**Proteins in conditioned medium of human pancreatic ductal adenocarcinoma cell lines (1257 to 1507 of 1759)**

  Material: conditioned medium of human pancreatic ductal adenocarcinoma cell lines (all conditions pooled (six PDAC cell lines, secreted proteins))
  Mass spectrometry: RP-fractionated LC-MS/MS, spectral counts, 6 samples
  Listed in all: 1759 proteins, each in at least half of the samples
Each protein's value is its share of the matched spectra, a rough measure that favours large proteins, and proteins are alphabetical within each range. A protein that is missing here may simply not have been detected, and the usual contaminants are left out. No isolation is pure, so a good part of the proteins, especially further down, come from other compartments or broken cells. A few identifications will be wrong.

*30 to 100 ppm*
  ABCC3, ATP-binding cassette sub-family C member 3 [O15438]; annotated in: basolateral cell membrane and basal cell membrane
  ABCD3, ATP-binding cassette sub-family D member 3 [P28288]; annotated in: peroxisome
  ADAM28, Disintegrin and metalloproteinase domain-containing protein 28 [Q9UKQ2]; annotated in: cell membrane and secreted
  ADAM8, Disintegrin and metalloproteinase domain-containing protein 8 [P78325]; annotated in: membrane
  ADAR, Double-stranded RNA-specific adenosine deaminase [P55265]; annotated in: cytoplasm and nucleus
  ADGRF1, Adhesion G-protein coupled receptor F1 [Q5T601]; annotated in: cell membrane and secreted
  ADSS2, Adenylosuccinate synthetase isozyme 2 [P30520]; annotated in: cytoplasm and mitochondrion
  AGPAT1, 1-acyl-sn-glycerol-3-phosphate acyltransferase alpha [Q99943]; annotated in: endoplasmic reticulum
  AGPAT3, 1-acyl-sn-glycerol-3-phosphate acyltransferase gamma [Q9NRZ7]; annotated in: endoplasmic reticulum and nucleus
  AGTRAP, Type-1 angiotensin II receptor-associated protein [Q6RW13]; annotated in: endoplasmic reticulum and Golgi
  ALDH18A1, Delta-1-pyrroline-5-carboxylate synthase [P54886]; annotated in: mitochondrion
  ALDH3A2, Aldehyde dehydrogenase family 3 member A2 [P51648]; annotated in: microsome membrane and endoplasmic reticulum
  ALMS1, Centrosome-associated protein ALMS1 [Q8TCU4]; annotated in: cytoplasm and cytoskeleton
  ANXA7, Annexin A7 [P20073]
  AP2A1, AP-2 complex subunit alpha-1 [O95782]; annotated in: cell membrane and membrane
  ARHGAP18, Rho GTPase-activating protein 18 [Q8N392]; annotated in: cytoplasm
  ARPC4, Actin-related protein 2/3 complex subunit 4 [P59998]; annotated in: cytoplasm and cytoskeleton
  ASS1, Argininosuccinate synthase [P00966]; annotated in: cytoplasm and cytosol
  B3GAT3, Galactosylgalactosylxylosylprotein 3-beta-glucuronosyltransferase 3 [O94766]; annotated in: Golgi
  B3GNT7, UDP-GlcNAc:betaGal beta-1,3-N-acetylglucosaminyltransferase 7 [Q8NFL0]; annotated in: Golgi
  BAG3, BAG family molecular chaperone regulator 3 [O95817]; annotated in: nucleus and cytoplasm
  BAG6, Large proline-rich protein BAG6 [P46379]; annotated in: cytoplasm and cytosol
  BCL2L13, Bcl-2-like protein 13 [Q9BXK5]; annotated in: mitochondrion and nucleus
  BID, BH3-interacting domain death agonist [P55957]; annotated in: cytoplasm and mitochondrion
  BLVRB, Flavin reductase (NADPH) [P30043]; annotated in: cytoplasm
  BMP1, Bone morphogenetic protein 1 [P13497]; annotated in: Golgi and secreted
  CALB2, Calretinin [P22676]; annotated in: synapse and cell projection
  CALM1, Uncharacterized protein [F1N6C0]
  CBR3, Carbonyl reductase [NADPH] 3 [O75828]; annotated in: cytoplasm
  CCDC124, Coiled-coil domain-containing protein 124 [Q96CT7]; annotated in: cytoplasm and cytoskeleton
  CD99, CD99 antigen [P14209]; annotated in: membrane
  CD99L2, CD99 antigen-like protein 2 [Q8TCZ2]; annotated in: cell membrane and cell junction
  CDS2, Phosphatidate cytidylyltransferase 2 [O95674]; annotated in: endoplasmic reticulum
  CMBL, Carboxymethylenebutenolidase homolog [Q96DG6]; annotated in: cytoplasm and cytosol
  CMPK1, UMP-CMP kinase [P30085]; annotated in: nucleus and cytoplasm
  CNBP, CCHC-type zinc finger nucleic acid binding protein [P62633]; annotated in: nucleus and cytoplasm
  COL12A1, Collagen alpha-1(XII) chain [Q99715]; annotated in: secreted and extracellular space
  COPB1, Coatomer subunit beta [P53618]; annotated in: cytoplasm and Golgi
  COPB2, Coatomer subunit beta' [P35606]; annotated in: cytoplasm and cytosol
  COPE, Coatomer subunit epsilon [O14579]; annotated in: cytoplasm and Golgi
  CPSF7, Cleavage and polyadenylation specificity factor subunit 7 [Q8N684]; annotated in: nucleus and cytoplasm
  CRIP2, Cysteine-rich protein 2 [P52943]
  CTBS, Di-N-acetylchitobiase [Q01459]; annotated in: lysosome
  CYB5R3, NADH-cytochrome b5 reductase 3 [P00387]; annotated in: endoplasmic reticulum and mitochondrion
  CYP51A1, Lanosterol 14-alpha demethylase [Q16850]; annotated in: endoplasmic reticulum and microsome membrane
  CZIB, CXXC motif containing zinc binding protein [Q9NWV4]
  DCTN1, Dynactin subunit 1 [Q14203]; annotated in: cytoplasm and cytoskeleton
  DCTPP1, dCTP pyrophosphatase 1 [Q9H773]; annotated in: mitochondrion and nucleus
  DDX17, Probable ATP-dependent RNA helicase DDX17 [Q92841]; annotated in: nucleus and nucleolus
  DDX3X, ATP-dependent RNA helicase DDX3X [O00571]; annotated in: cell membrane and nucleus
  DDX42, ATP-dependent RNA helicase DDX42 [Q86XP3]; annotated in: cytoplasm and nucleus
  DIDO1, Death-inducer obliterator 1 [Q9BTC0]; annotated in: cytoplasm and nucleus
  DNPH1, 5-hydroxymethyl-dUMP N-hydrolase [O43598]; annotated in: cytoplasm and nucleus
  DOCK5, Dedicator of cytokinesis protein 5 [Q9H7D0]; annotated in: cytoplasm and cell membrane
  EFCAB14, EF-hand calcium-binding domain-containing protein 14 [O75071]
  EHBP1L1, EH domain-binding protein 1-like protein 1 [Q8N3D4]; annotated in: endosome
  EIF1AX, Eukaryotic translation initiation factor 1A, X-chromosomal [P47813]; annotated in: cytoplasm
  EIF1B, Eukaryotic translation initiation factor 1b [O60739]
  EIF2B2, Translation initiation factor eIF2B subunit beta [P49770]; annotated in: cytoplasm and cytosol
  EIF2B5, Translation initiation factor eIF2B subunit epsilon [Q13144]; annotated in: cytoplasm and cytosol
  EIF3CL, Eukaryotic translation initiation factor 3 subunit C-like protein [B5ME19]; annotated in: cytoplasm
  EIF3J, Eukaryotic translation initiation factor 3 subunit J [O75822]; annotated in: cytoplasm
  EIF3K, Eukaryotic translation initiation factor 3 subunit K [Q9UBQ5]; annotated in: nucleus and cytoplasm
  ELOC, Elongin-C [Q15369]; annotated in: nucleus
  EMC1, ER membrane protein complex subunit 1 [Q8N766]; annotated in: endoplasmic reticulum
  EML4, Echinoderm microtubule-associated protein-like 4 [Q9HC35]; annotated in: cytoplasm and cytoskeleton
  ENOPH1, Enolase-phosphatase E1 [Q9UHY7]; annotated in: cytoplasm and nucleus
  EPPK1, Epiplakin [P58107]; annotated in: cytoplasm and cytoskeleton
  EPS8L1, Epidermal growth factor receptor kinase substrate 8-like protein 1 [Q8TE68]; annotated in: cytoplasm
  ERBB2, Receptor tyrosine-protein kinase erbB-2 [P04626]; annotated in: cell membrane and cell projection
  EVPL, Envoplakin [Q92817]; annotated in: cell junction and desmosome
  EXOC4, Exocyst complex component 4 [Q96A65]; annotated in: midbody and midbody ring
  FAM107B, Protein FAM107B [Q9H098]
  FARSA, Phenylalanine--tRNA ligase alpha subunit [Q9Y285]; annotated in: cytoplasm
  FARSB, Phenylalanine--tRNA ligase beta subunit [Q9NSD9]; annotated in: cytoplasm
  FBP1, Fructose-1,6-bisphosphatase 1 [P09467]
  FEN1, Flap endonuclease 1 [P39748]; annotated in: nucleus and nucleolus
  FHL1, Four and a half LIM domains protein 1 [Q13642]; annotated in: cytoplasm and nucleus
  FST, Follistatin [P19883]; annotated in: secreted and nucleus
  FUT8, Alpha-(1,6)-fucosyltransferase [Q9BYC5]; annotated in: Golgi
  GALNT10, Polypeptide N-acetylgalactosaminyltransferase 10 [Q86SR1]; annotated in: Golgi
  GALNT12, Polypeptide N-acetylgalactosaminyltransferase 12 [Q8IXK2]; annotated in: Golgi
  GFPT1, Glutamine--fructose-6-phosphate aminotransferase [isomerizing] 1 [Q06210]
  GGT3P, Putative glutathione hydrolase 3 proenzyme [A6NGU5]; annotated in: membrane
  GNAI3, Guanine nucleotide-binding protein G(i) subunit alpha-3 [P08754]; annotated in: cytoplasm and cell membrane
  GNE, Bifunctional UDP-N-acetylglucosamine 2-epimerase/N-acetylmannosamine kinase [Q9Y223]; annotated in: cytoplasm and cytosol
  GPC4, Glypican-4 [O75487]; annotated in: cell membrane and secreted
  H2BC12, Histone H2B type 1-K [O60814]; annotated in: nucleus and chromosome
  HEBP1, Heme-binding protein 1 [Q9NRV9]; annotated in: cytoplasm
  HIKESHI, Protein Hikeshi [Q53FT3]; annotated in: cytoplasm and cytosol
  HINT2, Adenosine 5'-monophosphoramidase HINT2 [Q9BX68]; annotated in: mitochondrion
  HLA-F, HLA class I histocompatibility antigen, alpha chain F [P30511]; annotated in: cell membrane and early endosome membrane
  HMGCL, Hydroxymethylglutaryl-CoA lyase, mitochondrial [P35914]; annotated in: mitochondrion and peroxisome
  HMGCS1, Hydroxymethylglutaryl-CoA synthase, cytoplasmic [Q01581]; annotated in: cytoplasm
  HMGN2, Non-histone chromosomal protein HMG-17 [P05204]; annotated in: nucleus and cytoplasm
  HMOX2, Heme oxygenase 2 [P30519]; annotated in: microsome membrane and endoplasmic reticulum
  HNRNPA0, Heterogeneous nuclear ribonucleoprotein A0 [Q13151]; annotated in: nucleus
  IDS, Iduronate 2-sulfatase [P22304]; annotated in: lysosome
  INPP4B, Inositol polyphosphate 4-phosphatase type II [O15327]
  IPO4, Importin-4 [Q8TEX9]; annotated in: cytoplasm and nucleus
  KIF5B, Kinesin-1 heavy chain [P33176]; annotated in: cytoplasm and cytoskeleton
  KIRREL1, Kin of IRRE-like protein 1 [Q96J84]; annotated in: cell membrane
  KPNA1, Importin subunit alpha-5 [P52294]; annotated in: cytoplasm and nucleus
  LAMTOR5, Ragulator complex protein LAMTOR5 [O43504]; annotated in: lysosome and cytoplasm
  LARP1, La-related protein 1 [Q6PKG0]; annotated in: cytoplasm and cytoplasmic granule
  LEO1, RNA polymerase-associated protein LEO1 [Q8WVC0]; annotated in: nucleus
  LIF, Leukemia inhibitory factor [P15018]; annotated in: secreted
  LMF2, Lipase maturation factor 2 [Q9BU23]; annotated in: endoplasmic reticulum
  LTBP1, Latent-transforming growth factor beta-binding protein 1 [Q14766]; annotated in: secreted and extracellular space
  LUC7L, Putative RNA-binding protein Luc7-like 1 [Q9NQ29]
  LUC7L3, Luc7-like protein 3 [O95232]; annotated in: nucleus
  LYPLA1, Acyl-protein thioesterase 1 [O75608]; annotated in: cytoplasm and cell membrane
  MANF, Mesencephalic astrocyte-derived neurotrophic factor [P55145]; annotated in: secreted and endoplasmic reticulum
  MAP7D1, MAP7 domain-containing protein 1 [Q3KQU3]; annotated in: cytoplasm and cytoskeleton
  MAVS, Mitochondrial antiviral-signaling protein [Q7Z434]; annotated in: mitochondrion and peroxisome
  MCU, Isoform of Q8NE86, Calcium uniporter protein, mitochondrial [S4R332]
  MEA1, Male-enhanced antigen 1 [Q16626]
  MFSD10, Major facilitator superfamily domain-containing protein 10 [Q14728]; annotated in: nucleus and cell membrane
  MGAT4B, Alpha-1,3-mannosyl-glycoprotein 4-beta-N-acetylglucosaminyltransferase B [Q9UQ53]; annotated in: Golgi
  MGST2, Microsomal glutathione S-transferase 2 [Q99735]; annotated in: endoplasmic reticulum and microsome membrane
  MRPL12, Large ribosomal subunit protein bL12m [P52815]; annotated in: mitochondrion
  MTHFD1, C-1-tetrahydrofolate synthase, cytoplasmic [P11586]; annotated in: cytoplasm
  MTOR, Serine/threonine-protein kinase mTOR [P42345]; annotated in: lysosome and endoplasmic reticulum
  NAA25, N-alpha-acetyltransferase 25, NatB auxiliary subunit [Q14CX7]; annotated in: cytoplasm
  NANS, N-acetylneuraminate-9-phosphate synthase [Q9NR45]
  NCBP1, Nuclear cap-binding protein subunit 1 [Q09161]; annotated in: nucleus and cytoplasm
  NHERF2, Na(+)/H(+) exchange regulatory cofactor NHE-RF2 [Q15599]; annotated in: endomembrane system and nucleus
  NOP56, Nucleolar protein 56 [O00567]; annotated in: nucleus and nucleolus
  NXN, Nucleoredoxin [Q6DKJ4]; annotated in: cytoplasm and cytosol
  OGFR, Opioid growth factor receptor [Q9NZT2]; annotated in: cytoplasm and nucleus
  PABPC4, Polyadenylate-binding protein 4 [Q13310]; annotated in: cytoplasm
  PARP4, Protein mono-ADP-ribosyltransferase PARP4 [Q9UKK3]; annotated in: cytoplasm and nucleus
  PDAP1, 28 kDa heat- and acid-stable phosphoprotein [Q13442]
  PELP1, Isoform of Q8IZL8, Proline-, glutamic acid- and leucine-rich protein 1 [C9JFV4]
  PFKM, ATP-dependent 6-phosphofructokinase, muscle type [P08237]; annotated in: cytoplasm
  PHB1, Prohibitin 1 [P35232]; annotated in: mitochondrion and nucleus
  PIGR, Polymeric immunoglobulin receptor [P01833]; annotated in: cell membrane and secreted
  PITPNB, Phosphatidylinositol transfer protein beta isoform [P48739]; annotated in: Golgi and endoplasmic reticulum
  PITRM1, Presequence protease, mitochondrial [Q5JRX3]; annotated in: mitochondrion
  PLBD1, Phospholipase B-like 1 [Q6P4A8]; annotated in: lysosome
  PLCB3, 1-phosphatidylinositol 4,5-bisphosphate phosphodiesterase beta-3 [Q01970]; annotated in: cytoplasm and membrane
  PLSCR1, Phospholipid scramblase 1 [O15162]; annotated in: cell membrane and nucleus
  PML, Protein PML [P29590]; annotated in: nucleus and nucleoplasm
  PPP1R2, Protein phosphatase inhibitor 2 [P41236]
  PPP1R7, Protein phosphatase 1 regulatory subunit 7 [Q15435]; annotated in: nucleus
  PRKAR2A, cAMP-dependent protein kinase type II-alpha regulatory subunit [P13861]; annotated in: cytoplasm and cell membrane
  PSMC3, 26S proteasome regulatory subunit 6A [P17980]; annotated in: cytoplasm and nucleus
  PSMC6, Isoform of P62333, 26S protease regulatory subunit 10B [A0A087X2I1]
  PSMD12, 26S proteasome non-ATPase regulatory subunit 12 [O00232]
  PTK2, Focal adhesion kinase 1 [Q05397]; annotated in: cell junction and focal adhesion
  PTPRJ, Receptor-type tyrosine-protein phosphatase eta [Q12913]; annotated in: cell membrane and cell projection
  RAD50, DNA repair protein RAD50 [Q92878]; annotated in: nucleus and chromosome
  RANGAP1, Ran GTPase-activating protein 1 [P46060]; annotated in: cytoplasm and nucleus
  RAP1BL, Ras-related protein Rap-1b-like protein [A6NIZ1]; annotated in: cell membrane and cytoplasm
  RELT, Tumor necrosis factor receptor superfamily member 19L [Q969Z4]; annotated in: cell membrane and cytoplasm
  REXO2, Oligoribonuclease, mitochondrial [Q9Y3B8]; annotated in: mitochondrion and cytoplasm
  RHOC, Rho-related GTP-binding protein RhoC [P08134]; annotated in: cell membrane and cleavage furrow
  RIDA, 2-iminobutanoate/2-iminopropanoate deaminase [P52758]; annotated in: cytoplasm and nucleus
  RPL13, Large ribosomal subunit protein eL13 [P26373]; annotated in: cytoplasm
  RPL13A, Large ribosomal subunit protein uL13 [P40429]; annotated in: cytoplasm
  RPL17, Large ribosomal subunit protein uL22 [P18621]; annotated in: cytoplasm
  RPL22, Large ribosomal subunit protein eL22 [P35268]; annotated in: cytoplasm
  RPL30, Large ribosomal subunit protein eL30 [P62888]; annotated in: cytoplasm
  RPL32, Large ribosomal subunit protein eL32 [P62910]; annotated in: cytoplasm
  RPL35, Large ribosomal subunit protein uL29 [P42766]; annotated in: cytoplasm
  RPL4, Large ribosomal subunit protein uL4 [P36578]; annotated in: cytoplasm
  RPRD1B, Regulation of nuclear pre-mRNA domain-containing protein 1B [Q9NQG5]; annotated in: nucleus
  RPS11, Small ribosomal subunit protein uS17 [P62280]; annotated in: cytoplasm and nucleus
  RRM2, Ribonucleoside-diphosphate reductase subunit M2 [P31350]; annotated in: cytoplasm and nucleus
  RTN4R, Reticulon-4 receptor [Q9BZR6]; annotated in: cell membrane and membrane raft
  RUVBL2, RuvB-like 2 [Q9Y230]; annotated in: nucleus and nucleoplasm
  SAFB2, Scaffold attachment factor B2 [Q14151]; annotated in: cytoplasm and nucleus
  SAMD9, Sterile alpha motif domain-containing protein 9 [Q5K651]; annotated in: cytoplasm
  SAP30BP, SAP30-binding protein [Q9UHR5]; annotated in: nucleus
  SARG, Specifically androgen-regulated gene protein [Q9BW04]; annotated in: cytoplasm
  SARNP, SAP domain-containing ribonucleoprotein [P82979]; annotated in: nucleus
  SCG2, Secretogranin-2 [P13521]; annotated in: secreted
  SEC22B, Vesicle-trafficking protein SEC22b [O75396]; annotated in: endoplasmic reticulum and Golgi
  SEC31A, Protein transport protein Sec31A [O94979]; annotated in: cytoplasm and cytoplasmic vesicle
  SEC61A1, Protein transport protein Sec61 subunit alpha isoform 1 [P61619]; annotated in: endoplasmic reticulum
  SEC62, Translocation protein SEC62 [Q99442]; annotated in: endoplasmic reticulum
  SEMA3B, Semaphorin-3B [Q13214]; annotated in: secreted and endoplasmic reticulum
  SEPHS1, Selenide, water dikinase 1 [P49903]; annotated in: cell membrane and nucleus
  SHC1, SHC-transforming protein 1 [P29353]; annotated in: cytoplasm and cell junction
  SLC16A1, Monocarboxylate transporter 1 [P53985]; annotated in: cell membrane and basolateral cell membrane
  SLC35B2, Adenosine 3'-phospho 5'-phosphosulfate transporter 1 [Q8TB61]; annotated in: Golgi
  SLC39A14, Metal cation symporter ZIP14 [Q15043]; annotated in: cell membrane and apical cell membrane
  SLC39A4, Zinc transporter ZIP4 [Q6P5W5]; annotated in: cell membrane and recycling endosome membrane
  SLC44A4, Choline transporter-like protein 4 [Q53GD3]; annotated in: membrane and apical cell membrane
  SLTM, SAFB-like transcription modulator [Q9NWH9]; annotated in: nucleus
  SMS, Spermine synthase [P52788]
  SOAT1, Sterol O-acyltransferase 1 [P35610]; annotated in: endoplasmic reticulum
  SOD2, Superoxide dismutase [Mn], mitochondrial [P04179]; annotated in: mitochondrion
  SORBS2, Sorbin and SH3 domain-containing protein 2 [O94875]; annotated in: cytoplasm and perinuclear region
  SORL1, Sortilin-related receptor [Q92673]; annotated in: Golgi and endosome membrane
  SRP68, Signal recognition particle subunit SRP68 [Q9UHB9]; annotated in: cytoplasm and nucleus
  SRP9, Signal recognition particle 9 kDa protein [P49458]; annotated in: cytoplasm
  SRPRB, Signal recognition particle receptor subunit beta [Q9Y5M8]; annotated in: endoplasmic reticulum
  SRRM1, Serine/arginine repetitive matrix protein 1 [Q8IYB3]; annotated in: nucleus
  SRSF3, Serine/arginine-rich splicing factor 3 [P84103]; annotated in: nucleus and cytoplasm
  SRSF5, Serine/arginine-rich splicing factor 5 [Q13243]; annotated in: nucleus
  SRSF9, Serine/arginine-rich splicing factor 9 [Q13242]; annotated in: nucleus
  SUCLA2, Succinate--CoA ligase [ADP-forming] subunit beta, mitochondrial [Q9P2R7]; annotated in: mitochondrion
  SUGT1, Protein SGT1 homolog [Q9Y2Z0]; annotated in: cytoplasm and nucleus
  SUMO1, Small ubiquitin-related modifier 1 [P63165]; annotated in: nucleus and cytoplasm
  SUSD5, Sushi domain-containing protein 5 [O60279]; annotated in: membrane
  SWAP70, Switch-associated protein 70 [Q9UH65]; annotated in: cytoplasm and cell membrane
  SYMPK, Symplekin [Q92797]; annotated in: cytoplasm and cytoskeleton
  TATDN1, Deoxyribonuclease TATDN1 [Q6P1N9]; annotated in: nucleus
  TBC1D4, TBC1 domain family member 4 [O60343]; annotated in: cytoplasm
  TBC1D9B, TBC1 domain family member 9B [Q66K14]; annotated in: membrane
  TBCD, Tubulin-specific chaperone D [Q9BTW9]; annotated in: cell junction and tight junction
  TIMM13, Mitochondrial import inner membrane translocase subunit Tim13 [Q9Y5L4]; annotated in: mitochondrion
  TM9SF2, Transmembrane 9 superfamily member 2 [Q99805]; annotated in: endosome membrane and Golgi
  TM9SF4, Transmembrane 9 superfamily member 4 [Q92544]; annotated in: membrane and Golgi
  TMED7, Transmembrane emp24 domain-containing protein 7 [Q9Y3B3]; annotated in: endoplasmic reticulum and Golgi
  TMEM214, Transmembrane protein 214 [Q6NUQ4]; annotated in: endoplasmic reticulum
  TMEM30A, Cell cycle control protein 50A [Q9NV96]; annotated in: membrane and cell membrane
  TMEM41B, Transmembrane protein 41B [Q5BJD5]; annotated in: endoplasmic reticulum and endomembrane system
  TMX3, Protein disulfide-isomerase TMX3 [Q96JJ7]; annotated in: endoplasmic reticulum
  TNKS1BP1, 182 kDa tankyrase-1-binding protein [Q9C0C2]; annotated in: nucleus and cytoplasm
  TOMM70, Mitochondrial import receptor subunit TOM70 [O94826]; annotated in: mitochondrion
  TOP2B, DNA topoisomerase 2-beta [Q02880]; annotated in: nucleus and nucleolus
  TOR1B, Torsin-1B [O14657]; annotated in: endoplasmic reticulum and nucleus
  TPD52, Tumor protein D52 [P55327]
  TPP2, Isoform of P29144, Tripeptidyl-peptidase 2 [Q5VZU9]
  TRIP10, Cdc42-interacting protein 4 [Q15642]; annotated in: cytoplasm and cytoskeleton
  TSPAN14, Tetraspanin-14 [Q8NG11]; annotated in: cell membrane
  TTC1, Tetratricopeptide repeat protein 1 [Q99614]
  TTN, Titin [Q8WZ42]; annotated in: cytoplasm and nucleus
  TTYH3, Protein tweety homolog 3 [Q9C0H2]; annotated in: cell membrane
  TUFM, Elongation factor Tu, mitochondrial [P49411]; annotated in: mitochondrion
  UBAP2L, Ubiquitin-associated protein 2-like [Q14157]; annotated in: nucleus and chromosome
  UBE2H, Ubiquitin-conjugating enzyme E2 H [P62256]
  UBE2I, SUMO-conjugating enzyme UBC9 [P63279]; annotated in: nucleus and cytoplasm
  UBQLN2, Ubiquilin-2 [Q9UHD9]; annotated in: cytoplasm and nucleus
  UNC93B1, Protein unc-93 homolog B1 [Q9H1C4]; annotated in: endoplasmic reticulum and endosome
  UQCRC1, Cytochrome b-c1 complex subunit 1, mitochondrial [P31930]; annotated in: mitochondrion
  USP14, Ubiquitin carboxyl-terminal hydrolase 14 [P54578]; annotated in: cytoplasm and cell membrane
  UXS1, UDP-glucuronic acid decarboxylase 1 [Q8NBZ7]; annotated in: Golgi
  VBP1, Prefoldin subunit 3 [P61758]; annotated in: cytoplasm and nucleus
  VIL1, Villin-1 [P09327]; annotated in: cytoplasm and cytoskeleton
  VPS37B, Vacuolar protein sorting-associated protein 37B [Q9H9H4]; annotated in: late endosome membrane
  VTI1B, Vesicle transport through interaction with t-SNAREs homolog 1B [Q9UEU0]; annotated in: early endosome membrane and late endosome membrane
  WDHD1, WD repeat and HMG-box DNA-binding protein 1 [O75717]; annotated in: nucleus and nucleoplasm
  WDR44, WD repeat-containing protein 44 [Q5JSH3]; annotated in: cytoplasm and cytosol
  WIZ, Protein Wiz [O95785]; annotated in: nucleus
  XXYLT1, Xyloside xylosyltransferase 1 [Q8NBI6]; annotated in: endoplasmic reticulum
  YAP1, Transcriptional coactivator YAP1 [P46937]; annotated in: cytoplasm and nucleus
  YARS1, Tyrosine--tRNA ligase, cytoplasmic [P54577]; annotated in: cytoplasm and nucleus
  ZC3HAV1, Zinc finger CCCH-type antiviral protein 1 [Q7Z2W4]; annotated in: cytoplasm and nucleus